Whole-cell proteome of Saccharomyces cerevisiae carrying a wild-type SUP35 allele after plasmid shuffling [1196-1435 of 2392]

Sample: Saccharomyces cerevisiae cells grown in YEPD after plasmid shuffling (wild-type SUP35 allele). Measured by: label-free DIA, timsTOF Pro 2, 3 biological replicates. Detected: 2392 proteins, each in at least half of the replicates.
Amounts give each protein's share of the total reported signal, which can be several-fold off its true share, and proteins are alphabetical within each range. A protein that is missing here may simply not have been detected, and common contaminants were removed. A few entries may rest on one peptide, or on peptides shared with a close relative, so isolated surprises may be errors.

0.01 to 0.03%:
Gene,Name
ADE1,Phosphoribosylaminoimidazole-succinocarboxamide synthase
ADE8,Phosphoribosylglycinamide formyltransferase
ADK2,
AEP2,
AIM6,
ALG12,"Dol-P-Man:Man(7)GlcNAc(2)-PP-Dol alpha-1,6-mannosyltransferase"
AMS1,Alpha-mannosidase
APE4,Aspartyl aminopeptidase 4
APN1,Apurinic-apyrimidinic endonuclease 1
ARE2,Sterol O-acyltransferase 2
ARF2,ADP-ribosylation factor 2
ARP8,Actin-like protein ARP8
ASF1,Histone chaperone ASF1
ATP17,"ATP synthase subunit f, mitochondrial"
ATP20,"ATP synthase subunit g, mitochondrial"
ATP6,ATP synthase subunit a
BCS1,Mitochondrial chaperone BCS1
BLM10,Proteasome activator BLM10
BOL1,BolA-like protein 1
BPL1,Biotin--protein ligase
BRE1,E3 ubiquitin-protein ligase BRE1
BRX1,Ribosome biogenesis protein BRX1
BUD17,Putative pyridoxal kinase BUD17
CAB1,Pantothenate kinase CAB1
CAJ1,Protein CAJ1
CBP6,Cytochrome B pre-mRNA-processing protein 6
CDS1,Phosphatidate cytidylyltransferase
CEM1,3-oxoacyl-[acyl-carrier-protein] synthase homolog
CHA1,Catabolic L-serine/threonine dehydratase
CKA1,Casein kinase II subunit alpha
CLA4,Serine/threonine-protein kinase CLA4
CLC1,Clathrin light chain
CNB1,Calcineurin subunit B
COA6,Cytochrome c oxidase assembly factor 6
CTR9,RNA polymerase-associated protein CTR9
CWH41,Mannosyl-oligosaccharide glucosidase
DCW1,"Mannan endo-1,6-alpha-mannosidase DCW1"
DJP1,DnaJ-like protein 1
DOA1,Protein DOA1
DPH1,2-(3-amino-3-carboxypropyl)histidine synthase subunit 1
DSS1,"Exoribonuclease II, mitochondrial"
DYN2,"Dynein light chain 1, cytoplasmic"
ECM19,Protein ECM19
EFM1,Protein-lysine N-methyltransferase EFM1
ELP2,Elongator complex protein 2
ERV14,ER-derived vesicles protein ERV14
ERV46,ER-derived vesicles protein ERV46
FAT1,Very long-chain fatty acid transport protein
FCP1,RNA polymerase II subunit A C-terminal domain phosphatase
FET5,Iron transport multicopper oxidase FET5
FMO1,Thiol-specific monooxygenase
FPR3,Peptidyl-prolyl cis-trans isomerase
FSF1,Sideroflexin FSF1
FSH3,Family of serine hydrolases 3
FUN12,Eukaryotic translation initiation factor 5B
GAD1,Glutamate decarboxylase
GAR1,H/ACA ribonucleoprotein complex subunit GAR1
GCD14,tRNA (adenine(58)-N(1))-methyltransferase catalytic subunit TRM61
GCD7,Translation initiation factor eIF2B subunit beta
GDA1,Guanosine-diphosphatase
GGA1,ADP-ribosylation factor-binding protein GGA1
GIM5,Prefoldin subunit 5
GPH1,Glycogen phosphorylase
GSF2,Glucose-signaling factor 2
GYL1,Probable GTPase-activating protein GYL1
HBS1,Elongation factor 1 alpha-like protein
HEK2,
HEM3,Porphobilinogen deaminase
HER2,"Glutamyl-tRNA(Gln) amidotransferase subunit A, mitochondrial"
HRP1,Nuclear polyadenylated RNA-binding protein 4
HSM3,DNA mismatch repair protein HSM3
HSP42,Heat shock protein 42
HXT1,Low-affinity glucose transporter HXT1
IAH1,Isoamyl acetate-hydrolyzing esterase
IFA38,Very-long-chain 3-oxoacyl-CoA reductase
IMD1,Putative inosine-5'-monophosphate dehydrogenase 1
IMP4,U3 small nucleolar ribonucleoprotein protein IMP4
ISW2,ISWI chromatin-remodeling complex ATPase ISW2
ITR1,Myo-inositol transporter 1
KAP120,Importin beta-like protein KAP120
KAP95,Importin subunit beta-1
KCC4,Probable serine/threonine-protein kinase KCC4
KEL3,Kelch repeat-containing protein 3
KRE33,RNA cytidine acetyltransferase
KTR3,Probable mannosyltransferase KTR3
LSM6,
MCM7,DNA replication licensing factor MCM7
MCX1,"ATP-dependent clpX-like chaperone, mitochondrial"
MDJ1,"DnaJ homolog 1, mitochondrial"
MDY2,Ubiquitin-like protein MDY2
MED6,Mediator of RNA polymerase II transcription subunit 6
MET16,Phosphoadenosine phosphosulfate reductase
MHF2,Inner kinetochore subunit MHF2
MID2,Cell wall integrity sensor MID2
MIM2,Mitochondrial import protein 2
MIX23,Mitochondrial intermembrane space cysteine motif-containing protein MIX23
MOG1,Nuclear import protein MOG1
MRD1,Multiple RNA-binding domain-containing protein 1
MRP1,Small ribosomal subunit protein mS43
MRP49,Large ribosomal subunit protein mL61
MRPL17,Large ribosomal subunit protein mL46
MRPL28,Large ribosomal subunit protein mL40
MRPL4,
MRPL6,Large ribosomal subunit protein uL6m
MSP1,Outer mitochondrial transmembrane helix translocase
MSY1,"Tyrosine--tRNA ligase, mitochondrial"
MTR4,ATP-dependent RNA helicase DOB1
MUP1,High-affinity methionine permease
MXR2,Peptide methionine sulfoxide reductase 2
MYO5,
NAT5,N-alpha-acetyltransferase NAT5
NDC1,Nucleoporin NDC1
NEW1,[NU+] prion formation protein 1
NNT1,Protein N-terminal and lysine N-methyltransferase EFM7
NOC2,Nucleolar complex protein 2
NOC3,Nucleolar complex-associated protein 3
NOG2,Nucleolar GTP-binding protein 2
NOP15,Ribosome biogenesis protein 15
NSR1,Nuclear localization sequence-binding protein
NTH1,Cytosolic neutral trehalase
NUP159,Nucleoporin NUP159
NUP170,Nucleoporin NUP170
NUP60,Nucleoporin NUP60
NUP82,Nucleoporin NUP82
OCA1,
OCT1,
OST1,Dolichyl-diphosphooligosaccharide--protein glycosyltransferase subunit 1
OST3,Dolichyl-diphosphooligosaccharide--protein glycosyltransferase subunit 3
PAT1,Deadenylation-dependent mRNA-decapping factor PAT1
PDE2,"3',5'-cyclic-nucleotide phosphodiesterase 2"
PEX11,Peroxisomal membrane protein PMP27
PGC1,Phosphatidylglycerol phospholipase C
PMR1,Calcium-transporting ATPase 1
POF1,Nicotinamide mononucleotide adenylyltransferase
POM152,Nucleoporin POM152
PSG1,PMA1 stabilization in the Golgi protein 1
PTC3,Protein phosphatase 2C homolog 3
PTC5,"[Pyruvate dehydrogenase [acetyl-transferring]]-phosphatase 1, mitochondrial"
RBG2,Ribosome-interacting GTPase 2
REB1,DNA-binding protein REB1
RET2,Coatomer subunit delta
RIO2,Serine/threonine-protein kinase RIO2
RMD9,"RNA-binding protein RMD9, mitochondrial"
RPA14,DNA-directed RNA polymerase I subunit RPA14
RPB10,"DNA-directed RNA polymerases I, II, and III subunit RPABC5"
RPB4,DNA-directed RNA polymerase II subunit RPB4
RPC19,DNA-directed RNA polymerases I and III subunit RPAC2
RPD3,Histone deacetylase RPD3
RPL22A,Large ribosomal subunit protein eL22A
RPL9A,Large ribosomal subunit protein uL6A
RPS22A,Small ribosomal subunit protein uS8A
RQC2,Ribosome quality control complex subunit 2
RRP46,Exosome complex component RRP46
RSC6,Chromatin structure-remodeling complex protein RSC6
RSC9,Chromatin structure-remodeling complex subunit RSC9
RSM18,
RSN1,Uncharacterized protein RSN1
RSR1,Ras-related protein RSR1
RTT10,tRNA (34-2'-O)-methyltransferase regulator RTT10
RTT103,Regulator of Ty1 transposition protein 103
SAM37,Sorting assembly machinery 37 kDa subunit
SAM4,Homocysteine S-methyltransferase 2
SCD6,Protein SCD6
SDH2,"Succinate dehydrogenase [ubiquinone] iron-sulfur subunit, mitochondrial"
SDH5,
SEC24,Protein transport protein SEC24
SEC4,Ras-related protein SEC4
SEC7,ADP-ribosylation factor guanine nucleotide-exchange factor SEC7
SER2,Phosphoserine phosphatase
SHE2,
SIL1,Nucleotide exchange factor SIL1
SIN3,Transcriptional regulatory protein SIN3
SKI3,Superkiller protein 3
SLA2,Protein SLA2
SLY1,Protein SLY1
SPE2,S-adenosylmethionine decarboxylase proenzyme
SPE4,Spermine synthase SPE4
SSD1,Protein SSD1
STR3,Cystathionine beta-lyase
STT4,Phosphatidylinositol 4-kinase STT4
STV1,"V-type proton ATPase subunit a, Golgi isoform"
SUP35,Eukaryotic peptide chain release factor GTP-binding subunit
SVL3,Styryl dye vacuolar localization protein 3
SYP1,Suppressor of yeast profilin deletion
TCB1,Tricalbin-1
TGL1,Sterol esterase TGL1
THI20,Hydroxymethylpyrimidine/phosphomethylpyrimidine kinase THI20
THO1,Protein THO1
TIM23,Mitochondrial import inner membrane translocase subunit TIM23
TMA20,Translation machinery-associated protein 20
TMA7,Translation machinery-associated protein 7
TOM1,E3 ubiquitin-protein ligase TOM1
TOM7,Mitochondrial import receptor subunit TOM7
TPS3,Trehalose synthase complex regulatory subunit TPS3
TRL1,tRNA ligase
TRM112,Multifunctional methyltransferase subunit TRM112
TRM2,tRNA (uracil(54)-C(5))-methyltransferase
TRM7,tRNA (cytidine(32)/guanosine(34)-2'-O)-methyltransferase
TRS33,Trafficking protein particle complex subunit 33
TSL1,Trehalose synthase complex regulatory subunit TSL1
TUB4,Tubulin gamma chain
TUP1,General transcriptional corepressor TUP1
UBP1,Ubiquitin carboxyl-terminal hydrolase 1
UBR1,E3 ubiquitin-protein ligase UBR1
UTP20,U3 small nucleolar RNA-associated protein 20
UTP21,U3 small nucleolar RNA-associated protein 21
UTP7,U3 small nucleolar RNA-associated protein 7
UTP9,U3 small nucleolar RNA-associated protein 9
VID27,Vacuolar import and degradation protein 27
VIP1,Inositol hexakisphosphate and diphosphoinositol-pentakisphosphate kinase
VPS13,Intermembrane lipid transfer protein VPS13
VPS74,Vacuolar protein sorting-associated protein 74
VPS75,Vacuolar protein sorting-associated protein 75
VTC3,Vacuolar transporter chaperone 3 complex subunit 3
WWM1,WW domain-containing protein WWM1
XRN1,5'-3' exoribonuclease 1
YAR1,Ankyrin repeat-containing protein YAR1
YBP2,YAP1-binding protein 2
YBR053C,Uncharacterized protein YBR053C
YCR016W,Uncharacterized protein YCR016W
YDR381C-A,Uncharacterized mitochondrial outer membrane protein YDR381C-A
YDR391C,Uncharacterized protein YDR391C
YEH2,Sterol esterase 2
YER079W,Uncharacterized protein YER079W
YHB1,Flavohemoprotein
YIF1,Protein transport protein YIF1
YIP5,Protein YIP5
YJR142W,Uncharacterized protein YJR142W
YLH47,"LETM1 domain-containing protein YLH47, mitochondrial"
YLR287C,Uncharacterized protein YLR287C
YML079W,Uncharacterized protein YML079W
YML096W,Asparagine synthetase domain-containing protein YML096W
YMR295C,Uncharacterized protein YMR295C
YNL040W,Putative alanyl-tRNA editing protein alaX
YNL115C,Uncharacterized vacuolar membrane protein YNL115C
YNR021W,UPF0674 endoplasmic reticulum membrane protein YNR021W
YNR040W,Uncharacterized protein YNR040W
YOL098C,Uncharacterized protein YOL098C
YOR111W,dTTP/UTP pyrophosphatase
YPD1,Phosphorelay intermediate protein YPD1